Abcb1 – ATP-dependent translocase ABCB1 in Rattus norvegicus

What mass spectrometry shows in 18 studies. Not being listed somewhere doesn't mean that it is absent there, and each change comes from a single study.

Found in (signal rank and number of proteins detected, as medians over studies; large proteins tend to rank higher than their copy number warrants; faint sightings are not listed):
  nucleus accumbens; no. 830 of 4600 (1 study)
  frontal cortex; no. 1300 of 6700 (1 study)
  medial prefrontal cortex; no. 1400 of 4500 (1 study)
  hippocampus; no. 1700 of 5600 (3 studies, 1500 to 4800)
  lateral septum; no. 1600 of 3800 (1 study)
  cerebellar white matter; no. 2100 of 4900 (1 study)
  kidney tubules; no. 2400 of 5900 (1 study)
  kidney; no. 1900 of 2900 (3 studies, 1700 to 2400)
  cerebellum molecular layer; no. 2500 of 5100 (1 study)
  spinal cord; no. 3000 of 5500 (2 studies, 2300 to 3700)
  medial amygdala; no. 3000 of 4500 (1 study)
  glomerulus; no. 3700 of 6200 (1 study)
  NR8383 cells; no. 3800 of 6000 (1 study)
  bone marrow mesenchymal stromal cells; no. 4800 of 7300 (1 study)

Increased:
  angiotumoroid (tumor cells plus microvascular fragments) vs microvascular fragment spheroid — angiotumoroids of primary rat breast tumor cells co-cultured with adipose-derived microvascular fragments in low-attachment culture vs spheroids of rat adipose-derived microvascular fragments grown in low-attachment culture — quantified only in Angiotumoroid (n=4)
  3 h after oleic acid vs before treatment — lung tissue of rats — 1.5x (n=3)
  iE-DAP (24 h) vs untreated — rat alveolar macrophage NR8383 cells — 2x (n=4)

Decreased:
  1 day of differentiation vs undifferentiated myoblasts — membrane-enriched fraction of rat L6 myoblast cell line differentiated into myotubes — 1.5x (n=3)
  3 days of differentiation vs undifferentiated myoblasts — membrane-enriched fraction of rat L6 myoblast cell line differentiated into myotubes — 2x (n=3)
  7-day myotubes vs undifferentiated myoblasts — membrane-enriched fraction of rat L6 myoblast cell line differentiated into myotubes — 2.8x (n=3)